Salmo salar actb (Actin, cytoplasmic 1)

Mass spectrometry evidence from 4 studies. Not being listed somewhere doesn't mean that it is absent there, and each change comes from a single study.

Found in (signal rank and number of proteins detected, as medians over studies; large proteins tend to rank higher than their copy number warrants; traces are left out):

skin mucus — rank 1 of 860 (1 study)
blood serum — rank 86 of 440 (1 study)
coelomic fluid — rank 110 of 680 (1 study)
optic tectum — rank 800 of 9400 (1 study)
medulla oblongata — rank 960 of 9100 (1 study)
telencephalon — rank 1800 of 9700 (1 study)
cerebellum — rank 1900 of 9300 (1 study)
pituitary gland — rank 3200 of 9400 (1 study)